## Caenorhabditis elegans alh-9 (Putative aldehyde dehydrogenase family 7 member A1 homolog)

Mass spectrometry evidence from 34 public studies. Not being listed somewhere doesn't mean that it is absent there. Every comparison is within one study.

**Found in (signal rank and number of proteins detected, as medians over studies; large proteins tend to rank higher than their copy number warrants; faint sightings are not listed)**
  gravid adult — no. 120 of 3400 (1 study)
  whole animal — no. 170 of 4700 (4 studies, 130 to 210)
  whole body — no. 210 of 4700 (11 studies, middle half 130 to 230)
  whole organism — no. 210 of 4100 (6 studies, 160 to 500)
  L4 larva — no. 260 of 3800 (2 studies, 240 to 270)
  whole body (Caenorhabditis elegans with Salmonella enterica) — no. 120 of 320 (1 study)
  young adult — no. 420 of 3000 (4 studies, 240 to 520)
  whole worm — no. 320 of 1400 (1 study)
  adult worm — no. 420 of 2100 (1 study)
  germline — no. 290 of 720 (1 study)
  gonad — no. 540 of 2500 (1 study)
  embryo — no. 970 of 1900 (1 study)
  intestine — no. 1100 of 2100 (1 study)

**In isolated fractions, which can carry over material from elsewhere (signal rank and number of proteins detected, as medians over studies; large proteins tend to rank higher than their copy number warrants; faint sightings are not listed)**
  whole animal, insoluble fraction — no. 250 of 3900 (1 study)
  whole-animal lysate, soluble fraction — no. 380 of 4000 (1 study)
  L4 larva, mitochondria — no. 890 of 5900 (1 study)
  whole animal, polysomes — no. 760 of 2900 (1 study)

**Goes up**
  adult day 5 vs adult day 1 — single whole adult Caenorhabditis elegans worms — 2.6-fold (n=11)
  added Sip1 vs no added chaperone — insoluble fraction of lysate from non-synchronized hsp-17 deletion Caenorhabditis elegans heated at 37 °C — 1.5-fold (n=4)

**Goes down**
  adult day 10 vs adult day 5 — single whole adult Caenorhabditis elegans worms — 1.8-fold (n=10)
  5-Ph-IAA-AM (SNA-3 degron depletion) vs DMSO — embryo extracts of C. elegans expressing GFP-tagged SNA-2 and auxin-degron-tagged SNA-3 — 2-fold (n=2)
  day 6 vs day 0, wild type — insoluble protein aggregates from Caenorhabditis elegans — 2-fold (n=3)
  added Hsp16.2 vs no added chaperone — insoluble fraction of lysate from non-synchronized hsp-17 deletion Caenorhabditis elegans heated at 37 °C — 2.3-fold (n=4)
  day 15 vs day 1 of adulthood, wild type — whole adult C. elegans worms — 2.2-fold (n=4)
  vhl-1(ok161) mutant vs wild type — young adult Caenorhabditis elegans worms — 1.7-fold (n=3)
  200 µg/mL silica nanoparticles vs water mock control — whole 4-day-old adult Caenorhabditis elegans EG1285 unc-47p::GFP GABAergic reporter worms — 1.8-fold (n=6)
  metformin (100 mM) vs untreated, in wild-type worms — whole wild-type Caenorhabditis elegans worms grown on E. coli — 1.9-fold (n=3)